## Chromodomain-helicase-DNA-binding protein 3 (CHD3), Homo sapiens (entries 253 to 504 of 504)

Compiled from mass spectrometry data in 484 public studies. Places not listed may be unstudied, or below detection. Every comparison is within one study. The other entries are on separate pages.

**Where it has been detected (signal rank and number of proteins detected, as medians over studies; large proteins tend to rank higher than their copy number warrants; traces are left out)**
* iPSC-derived astrocytes (Homo sapiens with JC polyomavirus) — rank 3900 of 7600 (1 study)
* T-REx-293 cells — rank 4200 of 8900 (1 study)
* DKFZ-BT40 cells — rank 3300 of 5600 (1 study)
* lung endothelial cells — rank 4100 of 8500 (1 study)
* ovarian tumor — rank 3800 of 7300 (3 studies, 3600 to 3900)
* mammary epithelial and breast cancer cell lines — rank 2900 of 4300 (1 study)
* HEK293 Flp-In cells — rank 4100 of 8400 (1 study)
* gastric cancer cell lines — rank 3900 of 7500 (1 study)
* SNU-C5 cells (Homo sapiens with Escherichia coli) — rank 4300 of 9100 (1 study)
* T cells — rank 3300 of 5300 (2 studies, 3000 to 3600)
* LNCaP cells — rank 3700 of 6400 (4 studies, 2000 to 4500)
* hTERT RPE-1 cells — rank 4000 of 7800 (2 studies, 2800 to 5200)
* pancreatic neuroendocrine neoplasm — rank 3800 of 7000 (1 study)
* ERα-CALUX cells — rank 3100 of 4700 (1 study)
* IMR-90 cells — rank 4000 of 7500 (1 study)
* SNU-C5 cells — rank 4100 of 8000 (1 study)
* Caco-2 cells — rank 3900 of 7100 (2 studies, 3700 to 4000)
* NB4 cells — rank 3600 of 6000 (1 study)
* LP-1 cells — rank 4100 of 8100 (1 study)
* iPSC-derived cardiac cells — rank 3800 of 6800 (1 study)
* Mono-Mac-6 cells — rank 3600 of 6000 (1 study)
* THP-1 cells (Homo sapiens with Semliki Forest virus) — rank 3300 of 4900 (1 study)
* LPS141 cells — rank 3800 of 6600 (1 study)
* breast tumor — rank 3300 of 4900 (3 studies, 1700 to 4500)
* mammary xenograft tumor (Homo sapiens with Mus musculus) — rank 4200 of 8100 (1 study)
* LM3 cells — rank 3400 of 5300 (1 study)
* Caco-2 cells (Homo sapiens with Severe acute respiratory syndrome coronavirus 2) — rank 3800 of 6300 (2 studies, 3500 to 4000)
* MRC-5 cells — rank 3600 of 5900 (1 study)
* Huh7 cells — rank 4100 of 7300 (6 studies, 1300 to 5000)
* MRC-5 cells (Homo sapiens with Simian adenovirus Y25 with Severe acute respiratory syndrome coronavirus 2) — rank 3700 of 5900 (1 study)
* HCT116 cells — rank 4100 of 7300 (6 studies, 1600 to 5300)
* Calu-3 cells — rank 4100 of 7400 (2 studies, 3500 to 4800)
* DKFZ-BT66 cells — rank 3600 of 5700 (1 study)
* KG-1a cells — rank 3700 of 6000 (1 study)
* low-grade serous ovarian carcinoma cell lines — rank 3600 of 5500 (1 study)
* brain organoids (Homo sapiens with Oropouche virus) — rank 3500 of 5200 (1 study)
* QBI-293 cells — rank 4100 of 7000 (1 study)
* HL-60 cells — rank 3700 of 5700 (1 study)
* prostate cancer organoids — rank 4200 of 7100 (1 study)
* embryoid bodies — rank 4200 of 7200 (1 study)
* prostate cancer cells — rank 4900 of 9600 (1 study)
* peripheral blood leukemia cells — rank 3700 of 5500 (1 study)
* NCI-H2030 cells — rank 4500 of 7900 (1 study)
* tumor — rank 4000 of 6200 (1 study)
* WM239A cells — rank 4300 of 7200 (1 study)
* PSN1 cells — rank 4800 of 8900 (1 study)
* neural stem cells — rank 4700 of 8400 (2 studies, 3800 to 5600)
* JeKo-1 cells — rank 3800 of 5500 (1 study)
* cardiac endothelial cells — rank 4700 of 8400 (1 study)
* SW1990 cells — rank 4300 of 7000 (1 study)
* OECM-1 cells — rank 4200 of 6700 (1 study)
* breast — rank 4200 of 6600 (2 studies, 3800 to 4500)
* SK-MEL-147 cells — rank 4600 of 8000 (1 study)
* pancreatic islets — rank 4300 of 6900 (1 study)
* OV81.2 cells — rank 4400 of 7200 (1 study)
* iPSC-derived neurons — rank 4300 of 6900 (3 studies, 4200 to 5100)
* HCCLM3 cells — rank 4000 of 5800 (1 study)
* blood outgrowth endothelial cells — rank 4800 of 8300 (1 study)
* NCI-H660 cells — rank 5100 of 9500 (1 study)
* pancreatic tumor — rank 4800 of 8200 (2 studies, 4600 to 5000)
* RCC4 cells — rank 4200 of 6300 (1 study)
* dermal microvascular endothelial cells — rank 4300 of 6700 (2 studies, 4100 to 4500)
* choroid plexus organoids — rank 4200 of 6300 (1 study)
* SK-MEL-2 cells — rank 4700 of 8000 (1 study)
* KG-1 cells — rank 4100 of 6000 (1 study)
* liver endothelial cells — rank 4900 of 8400 (1 study)
* induced pluripotent stem cells — rank 4800 of 8000 (5 studies, 1400 to 6500)
* Huh7 cells (Homo sapiens with SARS coronavirus) — rank 4300 of 6500 (1 study)
* GAMG cells — rank 4400 of 6600 (1 study)
* PC-3 cells — rank 4700 of 7500 (5 studies, 2500 to 5200)
* H1299 cells — rank 4700 of 7500 (2 studies, 4200 to 5300)
* BJ-5ta cells — rank 4400 of 6400 (1 study)
* CD8+ CAR-T cells — rank 4400 of 6400 (1 study)
* liver sinusoidal endothelial cells — rank 4500 of 6800 (1 study)
* lung adenocarcinoma cells — rank 4600 of 7100 (2 studies, 3300 to 6000)
* OPM-2 cells — rank 5000 of 8100 (1 study)
* SW620 cells — rank 4700 of 7200 (2 studies, 3800 to 5500)
* iPSC-derived midbrain progenitor cells — rank 4600 of 6700 (1 study)
* A375 cells — rank 5200 of 8600 (2 studies, 5100 to 5200)
* Flp-In 293 cells — rank 4900 of 7700 (1 study)
* U-87 MG cells — rank 5000 of 7900 (2 studies, 4900 to 5100)
* KM12 cells — rank 4700 of 6700 (1 study)
* synovial membrane — rank 4800 of 7000 (1 study)
* iPSC-derived dopaminergic neurons — rank 5400 of 8800 (1 study)
* H441 cells — rank 5100 of 7600 (1 study)
* NCI-H929 cells — rank 5600 of 8500 (1 study)
* colorectal tumor — rank 6200 of 10000 (1 study)

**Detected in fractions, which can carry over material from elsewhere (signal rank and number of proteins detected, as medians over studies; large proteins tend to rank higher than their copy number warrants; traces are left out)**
* fibroblasts, nucleus (Homo sapiens with Murine respirovirus) — rank 330 of 6600 (1 study)
* fibroblasts, nucleus — rank 350 of 6600 (1 study)
* fetal cortex cerebroids, insoluble extracellular matrix fraction — rank 260 of 2500 (1 study)
* Jurkat cells, nucleus — rank 230 of 1900 (1 study)
* Man-13 embryonic stem cells, culture medium — rank 260 of 2300 (1 study)
* HEK293 cells, polysome fractions 9-10 — rank 440 of 2900 (1 study)
* HAP1 cells, nucleus — rank 480 of 2400 (1 study)
* fetal cortex cerebroids, soluble ECM fraction — rank 570 of 2800 (1 study)
* HEK293 cells, chromatin — rank 960 of 4500 (1 study)
* RPE1 cells, chromatin — rank 980 of 4600 (1 study)
* MRC-5 cells, membranes — rank 770 of 2800 (1 study)
* HEK293F cells, nucleus — rank 1300 of 5100 (1 study)
* HEK293T cells, microsomes — rank 1800 of 6400 (1 study)
* fibroblasts, organelles — rank 1900 of 6700 (1 study)

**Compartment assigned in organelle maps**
* nucleus — NCI-H1568 cells, NCI-H1975 cells, NCI-H2009 cells, NCI-H727 cells, Flp-In 293 cells, U2OS cells, HEK293 cells, iNeurons
* high-density nucleosol, including ribosome — HCC827 cells, MCF7 cells, NCI-H322 cells, U251 cells

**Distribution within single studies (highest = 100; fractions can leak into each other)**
* biliary tract cancer cell lines 100, bone cancer cell lines 82, thyroid cancer cells 64, soft tissue cancer cell lines 58, down to autonomic ganglia cancer cell lines 37
* BT-20 cells 100, CAL-51 cells 86, MCF7 cells 79, HCC1143 cells 73, down to HCC38 cells 54
* foreskin fibroblasts 100, embryoid bodies 69, induced pluripotent stem cells 20
* RKO cells 100, HT-29 cells 36, induced pluripotent stem cells 34
* RS4;11 cells 100, OCI-AML2 cells 48, MOLM-13 cells 36, OCI-AML5 cells 27, down to KG-1 cells 9
* MHH-CALL-3 cells 100, 697 cells 93, Kasumi-2 cells 85, Jurkat cells 80, down to Kasumi-10 cells 27
* KYSE-270 cells 100, COR-L24 cells 67, TT cells 59, SU.86.86 cells 40
* Jurkat cells 100, CAL-33 cells 51, HEK293T cells 43, SK-N-AS cells 24
* LPS141 cells 100, MCF7 cells 96, NCI-H1975 cells 94, BLM cells 89, down to A431 cells 36
* HPAC cells 100, Panc 10.05 cells 36, SW1990 cells 18, MIA PaCa-2 cells 10, down to AsPC-1 cells 4
* Jurkat cells 100, LNCaP cells 73, A549 cells 62, K562 cells 40, down to HepG2 cells 2
* GIN8 cells 100, GIN28 cells 62, astrocytes 36
* fractions of neural stem cells: nucleus 100, whole 34, cytosol 21

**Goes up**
* day 70 vs day 0 of differentiation [human cerebral organoids derived from stem cells]: 1.4x (n=4)
* doxycycline-induced EWSR1-ERG knockdown vs untreated [human CHLA-25 Ewing sarcoma cells with doxycycline-inducible EWSR1-ERG shRNA]: 1.6x (n=3)
* cortical organoids (IDMA medium) vs undifferentiated iPSCs [10-week cortical organoids differentiated from human induced pluripotent stem cells vs human induced pluripotent stem cells (UCLiOO017-A-1 line)]: quantified only in IDMA organoid (n=3)
* cortical organoids (BrainPhys medium) vs undifferentiated iPSCs [10-week cortical organoids differentiated from human induced pluripotent stem cells vs human induced pluripotent stem cells (UCLiOO017-A-1 line)]: quantified only in BrainPhys organoid (n=3)
* 90 days of differentiation vs undifferentiated stem cells [human neocortex-derived neuroepithelial stem cell cultures]: 2.6x (n=3)
* embryoid bodies vs iPSCs [embryoid bodies differentiated from human hi12 iPSCs vs human hi12 induced pluripotent stem cells]: 3.4x (n=3)
* embryoid body differentiation vs undifferentiated stem cells [embryoid bodies differentiated from human H9 embryonic stem cells vs human H9 embryonic stem cells]: 1.7x (n=3)
* embryoid body differentiation vs undifferentiated stem cells [embryoid bodies differentiated from human HS980 embryonic stem cells vs human HS980 embryonic stem cells]: 1.7x (n=3)
* MERS-CoV infection (24 h) vs mock [human Huh7 hepatoma cells]: 1.6x (n=3)
* Ngn2-induced neurons (18 days) vs hiPSCs [human hiPSC-derived Ngn2-induced neurons vs human hiPSCs]: 7.8x (n=2)
* day 4 vs day 0 of neuronal differentiation [H9 human embryonic stem cells differentiating into induced neurons by NGN2 induction]: 1.6x (n=2)
* day 6 vs day 0 of neuronal differentiation [H9 human embryonic stem cells differentiating into induced neurons by NGN2 induction]: 1.9x (n=2)
* day 8 vs day 0 of neuronal differentiation [H9 human embryonic stem cells differentiating into induced neurons by NGN2 induction]: 1.7x (n=2)
* day 10 vs day 0 of neuronal differentiation [H9 human embryonic stem cells differentiating into induced neurons by NGN2 induction]: 1.8x (n=2)
* day 12 vs day 0 of neuronal differentiation [H9 human embryonic stem cells differentiating into induced neurons by NGN2 induction]: 1.9x (n=2)
* day 60 vs day 5 of maturation, wild type [human iPSC-derived cardiomyocytes]: 24x (n=3)
* day 17 of differentiation vs day 0 [human induced pluripotent stem cells differentiated into keratinocytes in culture]: 1.7x (n=5)
* day 3 of neuronal differentiation vs undifferentiated iPSCs [human KOLF2.1J iPSCs differentiated into neurons in culture]: 4.5x (n=5)
* day 7 of neuronal differentiation vs undifferentiated iPSCs [human KOLF2.1J iPSCs differentiated into neurons in culture]: 5.1x (n=5)
* day 10 of neuronal differentiation vs undifferentiated iPSCs [human KOLF2.1J iPSCs differentiated into neurons in culture]: 3.9x (n=5)
* day 14 of neuronal differentiation vs undifferentiated iPSCs [human KOLF2.1J iPSCs differentiated into neurons in culture]: 4x (n=5); this study has 2 more such comparisons
* day 7 of differentiation vs day 0 iPSCs [human Ff-I01 iPSCs differentiated into hepatocyte-like cells in 2D culture]: 1.6x (n=3)
* large cell neuroendocrine carcinoma vs adenocarcinoma [early-stage non-small cell lung cancer tumours]: 2x (n=10)
* tamoxifen-resistant (TAMR) vs parental, both serum-starved and unstimulated [human MCF7 breast cancer cells]: 1.6x (n=3)
* tamoxifen-resistant (TAMR) cells with 4-hydroxytamoxifen vs parental cells in normal medium [human MCF7 breast cancer cells]: 1.8x (n=3)
* NEDD4 siRNA knockdown vs control siRNA [human MDA-MB-231 breast cancer cells]: 1.3x (n=3)
* retinoic acid (7 days) vs vehicle [human SH-SY5Y neuroblastoma cells]: quantified only in RA 7 d (n=3)
* differentiated vs undifferentiated, wild type [human SH-SY5Y neuroblastoma cells]: 1.5x (n=3)
* SW620 vs SW480 cells [human SW620 colorectal adenocarcinoma cells vs human SW480 colorectal adenocarcinoma cells]: 1.7x (n=3)

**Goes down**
* dBET6-resistant vs parental [human A1847 ovarian cancer cells]: quantified only in parental (n=4)
* BRAF-inhibitor-resistant A375R vs parental A375, both DMSO-treated [BRAF-inhibitor-resistant human A375R melanoma cells selected with PLX4032 vs human A375 melanoma cells]: 1.9x (n=4)
* adrenocortical tumour vs normal adrenal tissue [adrenal gland tissue from children]: 1.7x (n=32)
* differentiated cells vs stem cells [differentiated epithelial cells of human colon organoids grown in vitro vs stem cells of human colon organoids grown in vitro]: 1.7x (n=3)
* menadione vs untreated [human DU145 prostate cancer cells]: 1.6x (n=4)
* IFNα2a vs untreated, in USP18 knockout [human HAP1 cells]: quantified only in KO (n=3)
* BRG1 knockout after 8 months vs early time point [human HCT116 colorectal cancer cells]: 1.7x (n=2)
* MG132 vs DMSO in cysteine-free medium [human HEK293T cells]: 1.9x (n=4)
* HCMV infection (48 h) vs mock, in wild-type cells [human HFF-1 foreskin fibroblasts]: 2x (n=4)
* HCMV infection (72 h) vs mock, in wild-type cells [human HFF-1 foreskin fibroblasts]: 2.6x (n=4)
* 25 µM mitragynine (24 h) vs DMSO vehicle [human HT-29 colorectal adenocarcinoma cells]: 1.9x (n=5)
* 50 µM mitragynine (24 h) vs DMSO vehicle [human HT-29 colorectal adenocarcinoma cells]: quantified only in vehicle control (n=5)
* replicative senescent vs proliferative [NP-40-insoluble fraction of human IMR90 lung fibroblasts]: 1.7x (n=4)
* replicative senescent vs proliferative, both ATP-supplemented [NP-40-insoluble fraction of human IMR90 lung fibroblasts]: 1.6x (n=4)
* Inflachromene (5 days) vs untreated [proliferative early-passage human IMR90 lung fibroblasts]: 1.8x (n=3)
* day 60 vs day 5 of maturation, cTnC D65A mutant [human iPSC-derived cardiomyocytes]: 8x (n=3)
* heat shock (0 h recovery) vs mock shock [NP-40-soluble proteins of human K562 cells]: 1.7x (n=3)
* heat shock (2 h recovery) vs mock shock [NP-40-soluble proteins of human K562 cells]: 1.4x (n=3)
* MYLIP knockdown vs non-targeting control [lysosomes isolated by Lyso-IP from human K562 CRISPRi cells (total lysosomal extract)]: 1.4x (n=3)
* ATP6V1E1 knockdown vs non-targeting control [lysosomes isolated by Lyso-IP from human K562 CRISPRi cells (total lysosomal extract)]: 2.1x (n=3)
* imatinib-resistant ImR vs parental K562, both drug-free [human K562 chronic myeloid leukemia cells and their imatinib-resistant derivative ImR]: 1.3x (n=4)
* FGF2 (24 h) vs control [human MCF-7 breast cancer cells]: 1.8x (n=3)
* FGF4 (24 h) vs control [human MCF-7 breast cancer cells]: 2.1x (n=3)
* palbociclib (7 days) vs DMSO, in serum-containing medium [human MDA-MB-231 breast cancer cells]: 1.5x (n=2)
* palbociclib (7 days) vs DMSO, serum-free medium for the last 24 h [human MDA-MB-231 breast cancer cells]: 1.7x (n=3)
* doxycycline-induced EWSR1-FLI1 knockdown vs untreated [human MHH-ES-1 Ewing sarcoma cells with doxycycline-inducible EWSR1-FLI1 shRNA]: 2x (n=3)
* palbociclib 6 days vs 2 days [human RPE1 cells arrested in G1 with palbociclib]: 1.5x (n=3)
* palbociclib alone (enlarged) vs palbociclib plus Torin1 for 6 days [human RPE1 cells arrested in G1 with palbociclib]: 2.2x (n=3)
* enlarged cells vs contact-inhibited cells, both in palbociclib for 6 days [human RPE1 cells arrested in G1 with palbociclib]: 2.1x (n=3)
* FT671 vs DMSO, undifferentiated [human SH-SY5Y neuroblastoma cells]: 3.6x (n=3)
* chronic vs acute stimulation at day 6 [in vitro stimulated primary human T cells]: 4.7x (n=3)
* TBXT-inhibiting DARPin D4 vs control DARPin E3_5, both with IGFBP3 knockout [human UM-Chor1 chordoma cells expressing Cas9]: 1.6x (n=3)
* aging vs control [human WI-38 fibroblast cells]: 2.2x

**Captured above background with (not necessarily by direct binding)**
* BRD9-TurboID vs mCherry-TurboID control [streptavidin pull-downs of biotinylated proteins from human A549 cells expressing BRD9-TurboID vs streptavidin pull-downs of biotinylated proteins from human A549 cells expressing mCherry-TurboID]: 37x (n=3)
* 3xFLAG-AMBRA1 pull-down vs 3xFLAG alone, both with pevonedistat [anti-FLAG pull-downs from human CHLA-266 atypical teratoid rhabdoid tumor cells]: 2.7x (n=5)
* TurboID-PARP7 pull-down vs parental cells without TurboID [streptavidin pull-downs of biotinylated proteins from human HAP1 cells]: 5.3x (n=3)
* HDAC1-FLAG pull-down vs control pull-down [anti-FLAG pull-downs from human HAP1 cells]: 210x (n=3)
* full-length RNPS1-TurboID vs NLS-TurboID control [streptavidin pull-downs of biotinylated proteins from human HEK293 Flp-In T-REx cells expressing FLAG-TurboID constructs]: quantified only in RNPS1 full-length (n=4)
* RNPS1 C-terminal deletion-TurboID vs NLS-TurboID control [streptavidin pull-downs of biotinylated proteins from human HEK293 Flp-In T-REx cells expressing FLAG-TurboID constructs]: quantified only in RNPS1 DelC (n=4)
* KAT6A wild-type pull-down vs GFP alone [anti-FLAG pull-downs from human HEK293 cells stably expressing FLAG-HA-tagged proteins]: 4.7x (n=2)
* KAT6A WH1 KQ-AA mutant pull-down vs GFP alone [anti-FLAG pull-downs from human HEK293 cells stably expressing FLAG-HA-tagged proteins]: 4.1x (n=3)
* EPOP L40A pull-down vs GFP alone [anti-FLAG pull-downs from human HEK293 cells stably expressing FLAG-HA-EPOP vs anti-FLAG pull-downs from human HEK293 cells stably expressing FLAG-HA-GFP]: 2.5x (n=4)
* BirA*-LSD1 pull-down vs BirA*-NLS [streptavidin pull-downs from human HEK293T cells transiently expressing BirA* fusion proteins]: 2.3x (n=3)
* HDAC1-BirA* pull-down vs BirA*-NLS [streptavidin pull-downs from human HEK293T cells transiently expressing BirA* fusion proteins]: 4.6x (n=3)
* BirA*-CoREST1 pull-down vs BirA*-NLS [streptavidin pull-downs from human HEK293T cells transiently expressing BirA* fusion proteins]: 3.8x (n=3)
* organic solvent extraction followed by Ti4+-IMAC capture vs total cell lysate [human 293T cells]: 13x (n=3)
* ZBTB11-GFP pull-down vs GFP alone [anti-GFP chromatin pull-downs from human HEK293T cells with doxycycline-induced GFP-tagged protein]: quantified only in ZBTB11-GFP (n=2)
* ZBTB7A-GFP pull-down vs GFP alone [anti-GFP chromatin pull-downs from human HEK293T cells with doxycycline-induced GFP-tagged protein]: quantified only in ZBTB7A-GFP (n=2)
* MAFG miniTurbo pull-down (DMSO) vs NLS-miniTurbo control [streptavidin pull-downs of biotinylated proteins from human HEK293T cells expressing miniTurbo fusions]: 56x (n=2)
* MBD3-3xFLAG pull-down vs untagged control pull-down [anti-FLAG pull-downs from nuclear extract of human induced pluripotent stem cells]: quantified only in MBD3-FLAG (n=3)
* anti-DCAF1 pull-down vs IgG pull-down, VPR08 (150)-treated cells [immunoprecipitates from human JJN3 myeloma cells]: 3.1x (n=3)
* anti-DCAF1 pull-down vs IgG pull-down, VPR08 (300)-treated cells [immunoprecipitates from human JJN3 myeloma cells]: 3.2x (n=3)
* StcE E447D pull-down vs unenriched lysate [StcE E447D mucin pull-downs from human K562 leukemia cell lysate vs human K562 leukemia cell lysate]: 21x (n=3)
* ERα-Flag BAR without doxycycline vs with doxycycline (ERα-Flag silenced) [anti-Flag BAR pull-downs from human MCF7-Tet-Off cells with inducible ERα-Flag]: 5.3x (n=3)
* EVI1 IP vs IgG IP, in 4x PLASS control cells [anti-EVI1 immunoprecipitates from nuclear lysates of human MUTZ3 cells vs IgG control immunoprecipitates from nuclear lysates of human MUTZ3 cells]: quantified only in EVI1 IP PLASS (n=3)
* EVI1 IP vs IgG IP, in 4x PLDLS cells [anti-EVI1 immunoprecipitates from nuclear lysates of human MUTZ3 cells vs IgG control immunoprecipitates from nuclear lysates of human MUTZ3 cells]: quantified only in EVI1 IP PLDLS (n=3)
* C/EBPα p42-BirA vs BirA alone [neutravidin pull-downs of biotinylated proteins from human NB4 cells expressing BirA ligase]: 3.2x (n=8)
* C/EBPα p30-BirA vs BirA alone [neutravidin pull-downs of biotinylated proteins from human NB4 cells expressing BirA ligase]: 2.9x (n=4)
* SUMO2/3 pull-down vs IgG control pull-down, vehicle-treated [RIME chromatin pull-downs from human VCaP cells]: 21x (n=3)

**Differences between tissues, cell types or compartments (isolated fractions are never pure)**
* blood outgrowth endothelial cells vs umbilical vein endothelial cells, both untreated [Homo sapiens]: 1.8x lower (n=3)
* nucleus vs cytosol, resting cells [Homo sapiens CD4+ T cells]: 3.3x higher (n=3)
* cortical plate vs ventricular zone [microdissected layers of human developing neocortex]: 3.7x higher (n=4, technical repeats)
* cultured fibroblasts vs cultured keratinocytes [Homo sapiens]: 7.1x lower (n=5)
* FOXJ1-positive vs FOXJ1-negative epithelium [laser-microdissected epithelial cells from human fallopian tube lesions and high-grade serous carcinoma]: 2x lower (n=25)
* fibroblasts vs iPSCs [Homo sapiens]: 5x higher (n=3)
* foreskin fibroblasts vs H9 embryonic stem cells [Homo sapiens]: 1.4x higher (n=3)
* nuclear vs cytoplasmic fraction, mock-infected [Homo sapiens foreskin fibroblasts]: 7.1x higher (n=3)
* nuclear fraction vs cytoplasmic fraction [Homo sapiens HEK293F cells]: quantified only in nucleus input (n=4)
* nucleus vs whole cell input [human neural stem cells]: 3x higher (n=4)
* nucleus vs cytosol [human neural stem cells]: 4.8x higher (n=4)
* hSYN1::dTomato+ neurons vs SOX2::EGFP+ progenitors at day 60 [Homo sapiens]: 1.6x higher (n=3)
* hSYN1::dTomato+ neurons vs SOX2::EGFP+ progenitors at day 90 [Homo sapiens]: 1.5x higher (n=3)
* hSYN1::dTomato+ neurons vs SOX2::EGFP+ progenitors at day 120 [Homo sapiens]: 1.5x higher (n=3)
* regulatory T cells vs conventional CD4+ T cells [Homo sapiens]: 1.6x lower (n=3)
* RKO cells vs iPSCs [Homo sapiens]: 2.9x higher (n=3)

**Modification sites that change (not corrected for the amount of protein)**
* S1525 phosphorylation (Q12873): HBSS starvation (1 h) vs fed DMEM [human A549 cells]: 5.1x higher (n=6)
* S1525 phosphorylation (Q12873): rapamycin (1 h) vs untreated in DMEM [human A549 cells]: 4.5x higher (n=6)
* S1549 phosphorylation (Q12873): 10% serum (10 min) vs untreated [human cardiac myocytes (HCM) in culture]: 9x lower (n=4)
* S1549 phosphorylation (Q12873): 10% serum (10 min) vs untreated [human MIA PaCa-2 cells]: 42x lower (n=4)
* S1549 phosphorylation (Q12873): cisplatin for 24 h vs untreated, V5 control cells [human OVCAR5 ovarian cancer cells]: 4.8x higher (n=4)
* S1549 phosphorylation (Q12873): cisplatin for 24 h vs untreated, V5-CT45 cells [human OVCAR5 ovarian cancer cells]: 4x higher (n=4)
* S1601 phosphorylation (Q12873): cisplatin for 24 h vs untreated, V5 control cells [human OVCAR5 ovarian cancer cells]: 1.7x higher (n=4)
* S1601 phosphorylation (Q12873): 2 µM rosiglitazone vs solvent control [differentiated human SGBS adipocytes at day 12]: 1.7x lower (n=4)
* S1601 phosphorylation (Q12873): 4 days vs 0 min of differentiation [human pluripotent stem cells differentiating into cerebral organoids]: 1.5x higher (n=4)
* S1601 phosphorylation (Q12873): 8 days vs 0 min of differentiation [human pluripotent stem cells differentiating into cerebral organoids]: 1.7x higher (n=4)
* S1601 phosphorylation (Q12873): LB-100 (4 µM, 12 h) vs untreated [human SW-480 colorectal adenocarcinoma cells]: 1.7x lower (n=4)
* S1601 phosphorylation (Q12873): 10 µM ALGERNON (72 h) vs untreated [human U251 glioblastoma cells]: 2.3x lower (n=4)
* S1605 phosphorylation (Q12873): cisplatin for 24 h vs untreated, V5 control cells [human OVCAR5 ovarian cancer cells]: 1.9x higher (n=4)
* S1605 phosphorylation (Q12873): cisplatin for 24 h vs untreated, V5-CT45 cells [human OVCAR5 ovarian cancer cells]: 2.4x higher (n=4)
* S1605 phosphorylation (Q12873): 10 µM ALGERNON (72 h) vs untreated [human U251 glioblastoma cells]: 2.7x lower (n=4)
* S597 phosphorylation (Q12873): 2 µM rosiglitazone vs solvent control [differentiated human SGBS adipocytes at day 12]: 4.9x lower (n=4)
* S713 phosphorylation (Q12873): CT45 siRNA vs control siRNA, untreated [human 59M ovarian cancer cells]: 1.7x lower (n=4)
* S713 phosphorylation (Q12873): calcium ionophore-derived EVs (30 min) vs PBS [human HMEC-1 microvascular endothelial cells]: 1.7x higher (n=3)
* S713 phosphorylation (Q12873): MRTX1257 (24 h) vs DMSO [human MIA PaCa-2 pancreatic cancer cells]: 1.4x higher (n=4)
* S713 phosphorylation (Q12873): DYRK1A(WT)-SFB overexpression vs parental [human RPE-1 retinal pigment epithelial cells]: 1.5x higher (n=4)
* S713 phosphorylation (Q12873): kinase-dead DYRK1A(K188R)-SFB vs wild-type DYRK1A-SFB overexpression [human RPE-1 retinal pigment epithelial cells]: 1.6x lower (n=4)
* S713 phosphorylation (Q12873): 4 days vs 0 min of differentiation [human pluripotent stem cells differentiating into cerebral organoids]: 2.5x higher (n=4)
* S713 phosphorylation (Q12873): 8 days vs 0 min of differentiation [human pluripotent stem cells differentiating into cerebral organoids]: 3.6x higher (n=4)
* S713 and/or T715 phosphorylation (Q12873): 2 µM rosiglitazone vs solvent control [differentiated human SGBS adipocytes at day 12]: 2.5x lower (n=4)
* S79 phosphorylation (Q12873): additional 10% serum (10 min) vs untreated [human SU-DHL-4 cells]: 3.7x higher (n=4)
* S88 phosphorylation (Q12873): cisplatin for 24 h vs untreated, V5-CT45 cells [human OVCAR5 ovarian cancer cells]: quantified only in CT45 cisplatin 24h (n=4)
* S90 phosphorylation (Q12873): brigatinib (2.5 µM, 24 h) vs untreated [human OVCAR-8 ovarian cancer cells]: 2.3x higher (n=3)
* T1541 phosphorylation (Q12873): 10% serum (10 min) vs untreated [human cardiac myocytes (HCM) in culture]: 3.8x lower (n=4)
* T1541 phosphorylation (Q12873): cisplatin for 24 h vs untreated, V5 control cells [human OVCAR5 ovarian cancer cells]: 3.6x higher (n=4)
* T1557 phosphorylation (Q12873): HBSS starvation (1 h) vs fed DMEM [human A549 cells]: 2.4x lower (n=6)
* T1569 phosphorylation (Q12873): 30 min anti-IgM stimulation vs unstimulated, both with DMSO solvent [human BL-2 Burkitt lymphoma cells]: 1.9x higher (n=2)
* T1595 phosphorylation (Q12873): RICTOR shRNA vs scrambled shRNA, both not irradiated [human ACHN kidney cancer cells with RICTOR shRNA vs human ACHN kidney cancer cells with scrambled shRNA]: 2.3x lower (n=4)